**Proteome of human peripheral blood leukocytes from healthy donors after brief warming to 37 °C (rows 1–498 of 6476)**

Blood was drawn from healthy adults. Red cells were lysed, and the remaining circulating white cells and platelets were pelleted and incubated at 37 °C for ten minutes as a mild priming step. The aim was to probe how readily innate immune pathways are engaged, for comparison with cells from people with psoriasis.

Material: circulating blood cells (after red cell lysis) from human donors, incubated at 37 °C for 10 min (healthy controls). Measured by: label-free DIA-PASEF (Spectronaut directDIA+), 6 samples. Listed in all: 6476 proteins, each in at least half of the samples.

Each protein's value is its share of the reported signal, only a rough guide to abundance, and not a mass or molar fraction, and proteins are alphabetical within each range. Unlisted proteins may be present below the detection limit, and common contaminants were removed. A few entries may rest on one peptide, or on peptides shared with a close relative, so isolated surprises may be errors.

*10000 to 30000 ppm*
gene	accession	protein_name
ACTG1	I3L4N8	Actin gamma 1
AZU1	P20160	Azurocidin
DEFA1	P59665	Neutrophil defensin 1
H1-4	P10412	Histone H1.4
HBB	P68871	Hemoglobin subunit beta
LTF	P02788	Lactotransferrin
MPO	P05164	Myeloperoxidase
PFN1	P07737	Profilin-1
S100A8	P05109	Protein S100-A8

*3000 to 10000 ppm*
gene_name	protein_id	protein_name
A0A8I5KW61	A0A8I5KW61	C-X-C motif chemokine
ACTN1	A0A804HII9	Actinin alpha 1
ALB	P02768	Albumin
ALDH1L1	O75891	Cytosolic 10-formyltetrahydrofolate dehydrogenase
ALDOA	P04075	Fructose-bisphosphate aldolase A
ANXA1	P04083	Annexin A1
ANXA3	P12429	Annexin A3
BPI	P17213	Bactericidal permeability-increasing protein
CAMP	P49913	Cathelicidin antimicrobial peptide
CAT	P04040	Catalase
CDC42	P60953	Cell division control protein 42 homolog
CORO1A	P31146	Coronin-1A
CTSG	P08311	Cathepsin G
ELANE	P08246	Neutrophil elastase
ENO1	P06733	Alpha-enolase
FLNA	P21333	Filamin-A
GAPDH	E7EUT5	glyceraldehyde-3-phosphate dehydrogenase (phosphorylating)
GCA	P28676	Grancalcin
GSN	P06396	Gelsolin
GSTP1	P09211	Glutathione S-transferase P
H1-5	P16401	Histone H1.5
H2BC12/H2BC12L/H2BC5/…	O60814	Histone H2B type 1-K
H4C1	P62805	Histone H4
HBA1	P69905	Hemoglobin subunit alpha
HBD	P02042	Hemoglobin subunit delta
LCN2	P80188	Neutrophil gelatinase-associated lipocalin
LCP1	P13796	Plastin-2
LDHA	P00338	L-lactate dehydrogenase A chain
LYZ	P61626	Lysozyme C
MMP9	P14780	Matrix metalloproteinase-9
MNDA	P41218	Myeloid cell nuclear differentiation antigen
MSN	A0A8V8TKR9	Moesin
MYH9	P35579	Myosin-9
MYL12B/MYL12A	O14950	Myosin regulatory light chain 12B
MYL6	P60660	Myosin light polypeptide 6
PGD	P52209	6-phosphogluconate dehydrogenase, decarboxylating
PGK1	P00558	Phosphoglycerate kinase 1
PKM	A0A804F6T5	Pyruvate kinase
PPIA	P62937	Peptidyl-prolyl cis-trans isomerase A
PRDX5	P30044	Peroxiredoxin-5, mitochondrial
PRDX6	P30041	Peroxiredoxin-6
PRTN3	P24158	Myeloblastin
RAC2	B1AH77	Rac family small GTPase 2
RDX	P35241	Radixin
RHOA	P61586	Transforming protein RhoA
RNASE3	P12724	Eosinophil cationic protein
RPS27A	P62979	Ubiquitin-ribosomal protein eS31 fusion protein
S100A9	P06702	Protein S100-A9
S100P	P25815	Protein S100-P
TALDO1	P37837	Transaldolase
TLN1	Q9Y490	Talin-1
TPI1	P60174	Triosephosphate isomerase
TPM3	A0A087WWU8	Tropomyosin 3
TPM4	P67936	Tropomyosin alpha-4 chain
VIM	P08670	Vimentin
YWHAZ	P63104	14-3-3 protein zeta/delta

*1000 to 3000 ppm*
gene	protein_id	description
ACTB	A0A2R8YGF8	Actin, cytoplasmic 1
ACTBL2	Q562R1	Beta-actin-like protein 2
ACTN4	O43707	Alpha-actinin-4
ACTR2	P61160	Actin-related protein 2
ACTR3	P61158	Actin-related protein 3
ANXA5	P08758	Annexin A5
ANXA6	P08133	Annexin A6
APMAP	Q9HDC9	Adipocyte plasma membrane-associated protein
ARF1	A0A8V8TNZ5	ADP-ribosylation factor
ARHGDIA	P52565	Rho GDP-dissociation inhibitor 1
ARHGDIB	P52566	Rho GDP-dissociation inhibitor 2
ARPC2	O15144	Actin-related protein 2/3 complex subunit 2
ARPC4	P59998	Actin-related protein 2/3 complex subunit 4
ARPC5	O15511	Actin-related protein 2/3 complex subunit 5
ATP5F1A	P25705	ATP synthase F(1) complex subunit alpha, mitochondrial
ATP8A1	Q9Y2Q0	Phospholipid-transporting ATPase IA
BASP1	P80723	Brain acid soluble protein 1
C10orf67	Q8IYJ2	Uncharacterized protein C10orf67, mitochondrial
CA1	P00915	Carbonic anhydrase 1
CACNA1G	O43497	Voltage-dependent T-type calcium channel subunit alpha-1G
CALM1/CALM2/CALM3	P0DP23	Calmodulin-1
CALR	P27797	Calreticulin
CAP1	Q01518	Adenylyl cyclase-associated protein 1
CAPG	P40121	Macrophage-capping protein
CAPZA2	P47755	F-actin-capping protein subunit alpha-2
CAPZB	P47756	F-actin-capping protein subunit beta
CEACAM1	P13688	Cell adhesion molecule CEACAM1
CLIC1	O00299	Chloride intracellular channel protein 1
CNN2	Q99439	Calponin-2
CYBB	P04839	NADPH oxidase 2
EEF1A1/EEF1A1P5	P68104	Elongation factor 1-alpha 1
EFHD2	Q96C19	EF-hand domain-containing protein D2
FERMT3	Q86UX7	Fermitin family homolog 3
FGG	P02679	Fibrinogen gamma chain
G6PD	P11413	Glucose-6-phosphate 1-dehydrogenase
GNAI2	P04899	Guanine nucleotide-binding protein G(i) subunit alpha-2
GNB1	P62873	Guanine nucleotide-binding protein G(I)/G(S)/G(T) subunit beta-1
GPI	P06744	Glucose-6-phosphate isomerase
GSR	P00390	Glutathione reductase, mitochondrial
GSTO1	P78417	Glutathione S-transferase omega-1
H1-2	P16403	Histone H1.2
H2BC20P/H2BC19P	Q6DN03	Putative histone H2B type 2-C
HMGB1	P09429	High mobility group protein B1
HMGB2	P26583	High mobility group protein B2
HNRNPA2B1	P22626	Heterogeneous nuclear ribonucleoproteins A2/B1
HNRNPC	P07910	Heterogeneous nuclear ribonucleoproteins C1/C2
HP	P00738	Haptoglobin
HSP90AA1	P07900	Heat shock protein HSP 90-alpha
HSPA1A/HSPA1B	P0DMV8	Heat shock 70 kDa protein 1A
HSPA8	P11142	Heat shock cognate 71 kDa protein
IQGAP1	P46940	Ras GTPase-activating-like protein IQGAP1
ITGA2B	P08514	Integrin alpha-IIb
ITGAM	P11215	Integrin alpha-M
ITGB2	P05107	Integrin beta-2
LDHB	P07195	L-lactate dehydrogenase B chain
LMNB1	P20700	Lamin-B1
LTA4H	P09960	Leukotriene A-4 hydrolase
MDH1	P40925	Malate dehydrogenase, cytoplasmic
MDH2	P40926	Malate dehydrogenase, mitochondrial
MMP8	P22894	Neutrophil collagenase
NCF2	P19878	Neutrophil cytosol factor 2
P4HB	P07237	Protein disulfide-isomerase
PADI4	Q9UM07	Protein-arginine deiminase type-4
PCBP1	Q15365	Poly(rC)-binding protein 1
PDIA3	P30101	Protein disulfide-isomerase A3
PGAM1	P18669	Phosphoglycerate mutase 1
PRDX1	Q06830	Peroxiredoxin-1
PRDX2	P32119	Peroxiredoxin-2
PSAP	P07602	Prosaposin
PSME1	Q06323	Proteasome activator complex subunit 1
RAB11B	Q15907	Ras-related protein Rab-11B
RAB7A	P51149	Ras-related protein Rab-7a
RAN	P62826	GTP-binding nuclear protein Ran
RAP1B	P61224	Ras-related protein Rap-1b
RETN	Q9HD89	Resistin
RNH1	P13489	Ribonuclease inhibitor
S100A11	P31949	Protein S100-A11
S100A4	P26447	Protein S100-A4
SERPINB1	P30740	Leukocyte elastase inhibitor
SH3BGRL3	Q9H299	SH3 domain-binding glutamic acid-rich-like protein 3
SLC4A1	P02730	Band 3 anion transport protein
TAGLN2	P37802	Transgelin-2
THBS1	P07996	Thrombospondin-1
TKT	P29401	Transketolase
TLN2	Q9Y4G6	Talin-2
TMSB4X	P62328	Thymosin beta-4
TUBA1B	P68363	Tubulin alpha-1B chain
TXN	P10599	Thioredoxin
UGP2	Q16851	UTP--glucose-1-phosphate uridylyltransferase
VCL	P18206	Vinculin
WDR1	O75083	WD repeat-containing protein 1
YWHAB	P31946	14-3-3 protein beta/alpha
YWHAE	P62258	14-3-3 protein epsilon
ZYX	Q15942	Zyxin

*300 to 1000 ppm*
symbol	accession	protein
ACADVL	P49748	Very long-chain specific acyl-CoA dehydrogenase, mitochondrial
ACLY	P53396	ATP-citrate synthase
ACTA1	A0A804HKV3	Actin alpha 1, skeletal muscle
ACTN3	Q08043	Alpha-actinin-3
ADSS2	P30520	Adenylosuccinate synthetase isozyme 2
AHCY	P23526	Adenosylhomocysteinase
AK2	P54819	Adenylate kinase 2, mitochondrial
ALDH3B1	P43353	Aldehyde dehydrogenase family 3 member B1
ALOX5AP	P20292	Arachidonate 5-lipoxygenase-activating protein
AMPD3	Q01432	AMP deaminase 3
ANP32A	P39687	Acidic leucine-rich nuclear phosphoprotein 32 family member A
ANP32B	Q92688	Acidic leucine-rich nuclear phosphoprotein 32 family member B
ANXA11	P50995	Annexin A11
ANXA2	P07355	Annexin A2
ANXA4	P09525	Annexin A4
APEX1	P27695	DNA repair nuclease/redox regulator APEX1
APOA1	P02647	Apolipoprotein A-I
APRT	P07741	Adenine phosphoribosyltransferase
ARG1	P05089	Arginase-1
ARHGAP1	Q07960	Rho GTPase-activating protein 1
ARL8B	Q9NVJ2	ADP-ribosylation factor-like protein 8B
ARPC3	O15145	Actin-related protein 2/3 complex subunit 3
ATG7	O95352	Ubiquitin-like modifier-activating enzyme ATG7
ATP5F1B	P06576	ATP synthase F(1) complex subunit beta, mitochondrial
ATP6V1B2	P21281	V-type proton ATPase subunit B, brain isoform
ATP6V1G1	O75348	V-type proton ATPase subunit G 1
B2M	P61769	Beta-2-microglobulin
BIN2	Q9UBW5	Bridging integrator 2
BST1	Q10588	ADP-ribosyl cyclase/cyclic ADP-ribose hydrolase 2
C1QC	P02747	Complement C1q subcomponent subunit C
CA2	P00918	Carbonic anhydrase 2
CANX	P27824	Calnexin
CAPN1	P07384	Calpain-1 catalytic subunit
CAPNS1	P04632	Calpain small subunit 1
CAPZA1	P52907	F-actin-capping protein subunit alpha-1
CCT3	P49368	T-complex protein 1 subunit gamma
CCT6A	P40227	T-complex protein 1 subunit zeta
CCT8	P50990	T-complex protein 1 subunit theta
CD44	P16070	CD44 antigen
CD47	Q08722	Leukocyte surface antigen CD47
CD63	P08962	CD63 antigen
CDA	P32320	Cytidine deaminase
CEACAM8	P31997	Cell adhesion molecule CEACAM8
CFL1	P23528	Cofilin-1
CHI3L1	P36222	Chitinase-3-like protein 1
CHIT1	Q13231	Chitotriosidase-1
CLC	Q05315	Galectin-10
CLTC	Q00610	Clathrin heavy chain 1
COX4I1	P13073	Cytochrome c oxidase subunit 4 isoform 1, mitochondrial
COX5A	P20674	Cytochrome c oxidase subunit 5A, mitochondrial
COX5B	P10606	Cytochrome c oxidase subunit 5B, mitochondrial
CPNE3	O75131	Copine-3
CPPED1	Q9BRF8	Serine/threonine-protein phosphatase CPPED1
CRISP3	P54108	Cysteine-rich secretory protein 3
CS	O75390	Citrate synthase, mitochondrial
CSTB	P04080	Cystatin-B
CTSD	P07339	Cathepsin D
CTSS	P25774	Cathepsin S
CYB5R3	P00387	NADH-cytochrome b5 reductase 3
CYBA	P13498	Cytochrome b-245 light chain
CYP4F3	Q08477	Cytochrome P450 4F3
CYRIB	Q9NUQ9	CYFIP-related Rac1 interactor B
DAPK2	Q9UIK4	Death-associated protein kinase 2
DDB1	Q16531	DNA damage-binding protein 1
DDT	P30046	D-dopachrome decarboxylase
DDX39B	Q13838	Spliceosome RNA helicase DDX39B
EEF1D	P29692	Elongation factor 1-delta
EEF1G	P26641	Elongation factor 1-gamma
EEF2	P13639	Elongation factor 2
EHD1	Q9H4M9	EH domain-containing protein 1
EPX	P11678	Eosinophil peroxidase
ERH	P84090	Enhancer of rudimentary homolog
ERP29	P30040	Endoplasmic reticulum resident protein 29
ESD	P10768	S-formylglutathione hydrolase
ETHE1	O95571	Persulfide dioxygenase ETHE1, mitochondrial
EZR	P15311	Ezrin
F13A1	P00488	Coagulation factor XIII A chain
FABP5	Q01469	Fatty acid-binding protein 5
FCGR3A	A0A8V8TPL1	Fc gamma receptor IIIa
FGA	P02671	Fibrinogen alpha chain
FGB	P02675	Fibrinogen beta chain
FMNL1	O95466	Formin-like protein 1
GANAB	Q14697	Neutral alpha-glucosidase AB
GDI2	P50395	Rab GDP dissociation inhibitor beta
GLIPR2	Q9H4G4	Golgi-associated plant pathogenesis-related protein 1
GLOD4	I3L3Q4	Glyoxalase domain containing 4
GLRX	P35754	Glutaredoxin-1
GMFG	O60234	Glia maturation factor gamma
GNG2	P59768	Guanine nucleotide-binding protein G(I)/G(S)/G(O) subunit gamma-2
GP1BB	P13224	Platelet glycoprotein Ib beta chain
GPX1	P07203	Glutathione peroxidase 1
GRB2	P62993	Growth factor receptor-bound protein 2
GUSB	P08236	Beta-glucuronidase
H1-10	Q92522	Histone H1.10
H3-3A	P84243	Histone H3.3
HADHB	P55084	Trifunctional enzyme subunit beta, mitochondrial
HBG1	P69891	Hemoglobin subunit gamma-1
HCLS1	P14317	Hematopoietic lineage cell-specific protein
HDGF	P51858	Hepatoma-derived growth factor
HK3	P52790	Hexokinase-3
HMGN2	P05204	Non-histone chromosomal protein HMG-17
HNRNPA1	P09651	Heterogeneous nuclear ribonucleoprotein A1
HNRNPH1	P31943	Heterogeneous nuclear ribonucleoprotein H
HNRNPK	A0A994J4E9	Heterogeneous nuclear ribonucleoprotein K
HNRNPL	P14866	Heterogeneous nuclear ribonucleoprotein L
HNRNPM	P52272	Heterogeneous nuclear ribonucleoprotein M
HNRNPU	Q00839	Heterogeneous nuclear ribonucleoprotein U
HNRNPUL2	Q1KMD3	Heterogeneous nuclear ribonucleoprotein U-like protein 2
HP1BP3	Q5SSJ5	Heterochromatin protein 1-binding protein 3
HSP90AB1	P08238	Heat shock protein HSP 90-beta
HSP90B1	P14625	Endoplasmin
HSPA1L	P34931	Heat shock 70 kDa protein 1-like
HSPA5	P11021	Endoplasmic reticulum chaperone BiP
HSPA9	P38646	Stress-70 protein, mitochondrial
HSPE1	P61604	10 kDa heat shock protein, mitochondrial
ICAM3	P32942	Intercellular adhesion molecule 3
IDH1	O75874	Isocitrate dehydrogenase [NADP] cytoplasmic
IDH2	P48735	Isocitrate dehydrogenase [NADP], mitochondrial
IFITM1/IFITM3/IFITM2	P13164	Interferon-induced transmembrane protein 1
IGHG1	P01857	Immunoglobulin heavy constant gamma 1
IGHG2	P01859	Immunoglobulin heavy constant gamma 2
IL16	Q14005	Pro-interleukin-16
ILK	Q13418	Scaffold protein ILK
ITGB3	P05106	Integrin beta-3
KPNB1	Q14974	Importin subunit beta-1
LAMP1	P11279	Lysosome-associated membrane glycoprotein 1
LAMP2	P13473	Lysosome-associated membrane glycoprotein 2
LASP1	Q14847	LIM and SH3 domain protein 1
LIMS1	P48059	LIM and senescent cell antigen-like-containing domain protein 1
LMAN2	Q12907	Vesicular integral-membrane protein VIP36
LMNA	P02545	Prelamin-A/C
LMNB2	Q03252	Lamin-B2
LSP1	P33241	Lymphocyte-specific protein 1
LYPLA1	O75608	Acyl-protein thioesterase 1
MACROH2A1	O75367	Core histone macro-H2A.1
MAPK15	Q8TD08	Mitogen-activated protein kinase 15
MECP2	P51608	Methyl-CpG-binding protein 2
MGAM	O43451	Maltase-glucoamylase
MYO1F	O00160	Unconventional myosin-If
NAGK	Q9UJ70	N-acetyl-D-glucosamine kinase
NAMPT	P43490	Nicotinamide phosphoribosyltransferase
NAPA	P54920	Alpha-soluble NSF attachment protein
NCF4	Q15080	Neutrophil cytosol factor 4
NHERF1	O14745	Na(+)/H(+) exchange regulatory cofactor NHE-RF1
NIPSNAP2	O75323	Protein NipSnap homolog 2
NME1-NME2	Q32Q12	Nucleoside diphosphate kinase
NPC2	P61916	NPC intracellular cholesterol transporter 2
OLA1	Q9NTK5	Obg-like ATPase 1
OLFM4	Q6UX06	Olfactomedin-4
PA2G4	Q9UQ80	Proliferation-associated protein 2G4
PADI2	Q9Y2J8	Protein-arginine deiminase type-2
PCBP2	Q15366	Poly(rC)-binding protein 2
PDCD6IP	Q8WUM4	Programmed cell death 6-interacting protein
PDIA6	Q15084	Protein disulfide-isomerase A6
PDLIM1	O00151	PDZ and LIM domain protein 1
PEBP1	P30086	Phosphatidylethanolamine-binding protein 1
PGLS	O95336	6-phosphogluconolactonase
PGLYRP1	O75594	Peptidoglycan recognition protein 1
PGM1	P36871	Phosphoglucomutase-1
PGM2	Q96G03	Phosphopentomutase
PHB1	P35232	Prohibitin 1
PHB2	Q99623	Prohibitin-2
PLBD1	Q6P4A8	Phospholipase B-like 1
PLEK	P08567	Pleckstrin
PNP	P00491	Purine nucleoside phosphorylase
PPIB	P23284	Peptidyl-prolyl cis-trans isomerase B
PPP1CB	P62140	Serine/threonine-protein phosphatase PP1-beta catalytic subunit
PPP2CB	P62714	Serine/threonine-protein phosphatase 2A catalytic subunit beta isoform
PRDX3	P30048	Thioredoxin-dependent peroxide reductase, mitochondrial
PRKCSH	K7ELL7	Glucosidase 2 subunit beta
PSMA1	P25786	Proteasome subunit alpha type-1
PSMA5	P28066	Proteasome subunit alpha type-5
PSMA6	P60900	Proteasome subunit alpha type-6
PSMA7	O14818	Proteasome subunit alpha type-7
PSMB1	P20618	Proteasome subunit beta type-1
PSMB4	P28070	Proteasome subunit beta type-4
PSME2	Q9UL46	Proteasome activator complex subunit 2
PTPN6	P29350	Tyrosine-protein phosphatase non-receptor type 6
PTPRC	P08575	Receptor-type tyrosine-protein phosphatase C
PYCARD	Q9ULZ3	Apoptosis-associated speck-like protein containing a CARD
PYGB	P11216	Glycogen phosphorylase, brain form
PYGL	P06737	Glycogen phosphorylase, liver form
RAB1B	Q9H0U4	Ras-related protein Rab-1B
RAB27A	P51159	Ras-related protein Rab-27A
RAB5C	P51148	Ras-related protein Rab-5C
RAC3	P60763	Ras-related C3 botulinum toxin substrate 3
RACK1	P63244	Small ribosomal subunit protein RACK1
RALB	P11234	Ras-related protein Ral-B
RAP2A	P10114	Ras-related protein Rap-2a
RNASE2	P10153	Non-secretory ribonuclease
RNPEP	Q9H4A4	Aminopeptidase B
RNPEPL1	Q9HAU8	Aminopeptidase RNPEPL1
RP2	O75695	Protein XRP2
RPL6	Q02878	Large ribosomal subunit protein eL6
RPL7	P18124	Large ribosomal subunit protein uL30
RPLP0	P05388	Large ribosomal subunit protein uL10
RPS19	P39019	Small ribosomal subunit protein eS19
RPSA	P08865	Small ribosomal subunit protein uS2
RTN4	Q9NQC3	Reticulon-4
S100A10	P60903	Protein S100-A10
SAMHD1	Q9Y3Z3	Deoxynucleoside triphosphate triphosphohydrolase SAMHD1
SEPTIN7	Q16181	Septin-7
SEPTIN9	Q9UHD8	Septin-9
SERPINB10	P48595	Serpin B10
SET	Q01105	Protein SET
SH3BGRL	O75368	Adapter SH3BGRL
SH3BP1	Q9Y3L3	SH3 domain-binding protein 1
SLC25A6	P12236	ADP/ATP translocase 3
SLC2A3	P11169	Solute carrier family 2, facilitated glucose transporter member 3
SNRPD2	P62316	Small nuclear ribonucleoprotein Sm D2
SOD1	P00441	Superoxide dismutase [Cu-Zn]
SOD2	P04179	Superoxide dismutase [Mn], mitochondrial
SPTA1	P02549	Spectrin alpha chain, erythrocytic 1
SPTAN1	A0A0D9SGF6	Spectrin alpha chain, non-erythrocytic 1
SPTBN1	Q01082	Spectrin beta chain, non-erythrocytic 1
SQOR	Q9Y6N5	Sulfide:quinone oxidoreductase, mitochondrial
SRGAP2	O75044	SLIT-ROBO Rho GTPase-activating protein 2
SRI	P30626	Sorcin
SRSF3	P84103	Serine/arginine-rich splicing factor 3
SRSF7	Q16629	Serine/arginine-rich splicing factor 7
ST13	P50502	Hsc70-interacting protein
STIP1	P31948	Stress-induced-phosphoprotein 1
STK10	O94804	Serine/threonine-protein kinase 10
STMN1	P16949	Stathmin
STOM	P27105	Stomatin
SUB1	P53999	Activated RNA polymerase II transcriptional coactivator p15
SUMO3	P55854	Small ubiquitin-related modifier 3
TBCA	O75347	Tubulin-specific chaperone A
TF	P02787	Serotransferrin
TMPO	P42166	Lamina-associated polypeptide 2, isoform alpha
TMX1	Q9H3N1	Thioredoxin-related transmembrane protein 1
TPM1	B7Z596	Tropomyosin 1
TSN	Q15631	Translin
TUBA4A	P68366	Tubulin alpha-4A chain
TUBB4B	P68371	Tubulin beta-4B chain
UBA1	P22314	Ubiquitin-like modifier-activating enzyme 1
UBE2D3/UBE2D2	P61077	Ubiquitin-conjugating enzyme E2 D3
UBE2I	P63279	SUMO-conjugating enzyme UBC9
UBE2N	P61088	Ubiquitin-conjugating enzyme E2 N
UNC13D	Q70J99	Protein unc-13 homolog D
VASP	P50552	Vasodilator-stimulated phosphoprotein
VAT1	Q99536	Synaptic vesicle membrane protein VAT-1 homolog
VCP	P55072	Transitional endoplasmic reticulum ATPase
VDAC3	Q9Y277	Non-selective voltage-gated ion channel VDAC3
VNN2	O95498	Pantetheine hydrolase VNN2
VPS35	Q96QK1	Vacuolar protein sorting-associated protein 35
WAS	P42768	Actin nucleation-promoting factor WAS
WIPF1	O43516	WAS/WASL-interacting protein family member 1
XRCC5	P13010	X-ray repair cross-complementing protein 5
XRCC6	P12956	X-ray repair cross-complementing protein 6
XYLT1	Q86Y38	Xylosyltransferase 1
YWHAG	P61981	14-3-3 protein gamma
YWHAH	Q04917	14-3-3 protein eta
YWHAQ	P27348	14-3-3 protein theta

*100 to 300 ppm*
gene	protein_id	protein_name
ACAA2	P42765	3-ketoacyl-CoA thiolase, mitochondrial
ACO2	Q99798	Aconitate hydratase, mitochondrial
ACSL1	P33121	Long-chain-fatty-acid--CoA ligase 1
AHNAK	Q09666	Neuroblast differentiation-associated protein AHNAK
ALOX5	P09917	Polyunsaturated fatty acid 5-lipoxygenase
APBB1IP	Q7Z5R6	Amyloid beta A4 precursor protein-binding family B member 1-interacting protein
ARHGEF1	A0A8V8TMH9	Rho guanine nucleotide exchange factor 1
ARPC1B	O15143	Actin-related protein 2/3 complex subunit 1B
ARRB2	P32121	Beta-arrestin-2
ATP2A3	Q93084	Sarcoplasmic/endoplasmic reticulum calcium ATPase 3
BLVRA	P53004	Biliverdin reductase A
CAST	A0A6Q8PH20	Calpastatin
CCT2	P78371	T-complex protein 1 subunit beta
CCT4	P50991	T-complex protein 1 subunit delta
CDC37	Q16543	Hsp90 co-chaperone Cdc37
CNDP2	Q96KP4	Cytosolic non-specific dipeptidase
COPB2	P35606	Coatomer subunit beta'
COTL1	Q14019	Coactosin-like protein
COX7C	P15954	Cytochrome c oxidase subunit 7C, mitochondrial
CTSZ	Q9UBR2	Cathepsin Z
CYB561D2	O14569	Transmembrane reductase CYB561D2
DBI	P07108	Acyl-CoA-binding protein
DDX5	P17844	Probable ATP-dependent RNA helicase DDX5
DOCK2	Q92608	Dedicator of cytokinesis protein 2
DPYSL2	Q16555	Dihydropyrimidinase-related protein 2
FGR	P09769	Tyrosine-protein kinase Fgr
FLOT1	O75955	Flotillin-1
GNAI3	P08754	Guanine nucleotide-binding protein G(i) subunit alpha-3
GP1BA	P07359	Platelet glycoprotein Ib alpha chain
GRN	P28799	Progranulin
HADHA	P40939	Trifunctional enzyme subunit alpha, mitochondrial
HEBP2	Q9Y5Z4	Heme-binding protein 2
HK1	P19367	Hexokinase-1
HNRNPA3	P51991	Heterogeneous nuclear ribonucleoprotein A3
HVCN1	Q96D96	Voltage-gated hydrogen channel 1
ILF3	Q12906	Interleukin enhancer-binding factor 3
IQGAP2	Q13576	Ras GTPase-activating-like protein IQGAP2
KCTD12	Q96CX2	BTB/POZ domain-containing protein KCTD12
LSM3	P62310	U6 snRNA-associated Sm-like protein LSm3
MAPK1	P28482	Mitogen-activated protein kinase 1
MAPRE1	Q15691	Microtubule-associated protein RP/EB family member 1
MVP	Q14764	Major vault protein
MYH11	P35749	Myosin-11
NAT2	P11245	Arylamine N-acetyltransferase 2
NCF1	P14598	Neutrophil cytosol factor 1
NCL	A0A7I2V3F3	Nucleolin
NPEPPS	P55786	Puromycin-sensitive aminopeptidase
ORM1	P02763	Alpha-1-acid glycoprotein 1
OSTF1	Q92882	Osteoclast-stimulating factor 1
PABPC1	P11940	Polyadenylate-binding protein 1
PAK2	Q13177	Serine/threonine-protein kinase PAK 2
PARK7	Q99497	Parkinson disease protein 7
PDCD10	Q9BUL8	Programmed cell death protein 10
PLEC	E9PMV1	Plectin
PPP1CA	P62136	Serine/threonine-protein phosphatase PP1-alpha catalytic subunit
PRAM1	Q96QH2	PML-RARA-regulated adapter molecule 1
PRKCD	Q05655	Protein kinase C delta type
PSMA3	P25788	Proteasome subunit alpha type-3
PSMB2	P49721	Proteasome subunit beta type-2
PSMC3	P17980	26S proteasome regulatory subunit 6A
PTBP1	P26599	Polypyrimidine tract-binding protein 1
PTPA	Q15257	Serine/threonine-protein phosphatase 2A activator
PTPRJ	Q12913	Receptor-type tyrosine-protein phosphatase eta
RAB27B	O00194	Ras-related protein Rab-27B
RAB31	Q13636	Ras-related protein Rab-31
RCC2	Q9P258	Protein RCC2
RPL27A	P46776	Large ribosomal subunit protein uL15
RPN1	P04843	Dolichyl-diphosphooligosaccharide--protein glycosyltransferase subunit 1
RPS14	P62263	Small ribosomal subunit protein uS11
RPS21	P63220	Small ribosomal subunit protein eS21
RPS3	P23396	Small ribosomal subunit protein uS3
RPS6	P62753	Small ribosomal subunit protein eS6
SAR1A	Q9NR31	Small COPII coat GTPase SAR1A
SFPQ	P23246	Splicing factor, proline- and glutamine-rich
SKAP2	O75563	Src kinase-associated phosphoprotein 2
SLC44A2	Q8IWA5	Choline transporter-like protein 2
SNRPD3	P62318	Small nuclear ribonucleoprotein Sm D3
SPAG1	Q07617	Sperm-associated antigen 1
SPTB	P11277	Spectrin beta chain, erythrocytic
SSB	P05455	Lupus La protein
STX7	O15400	Syntaxin-7
TPD52L2	O43399	Tumor protein D54
TPM2	A7XZE4	Beta tropomyosin isoform
UBE2V2	Q15819	Ubiquitin-conjugating enzyme E2 variant 2
USP14	P54578	Ubiquitin carboxyl-terminal hydrolase 14

Much of the top of the list consists of neutrophil azurophil- and specific-granule proteins, such as myeloperoxidase, lactotransferrin, elastase, cathepsin G and bactericidal permeability-increasing protein, together with calprotectin (S100-A8/A9). Cytoskeletal and glycolytic proteins make up most of the rest. Haemoglobin chains reflect incomplete removal of red cells.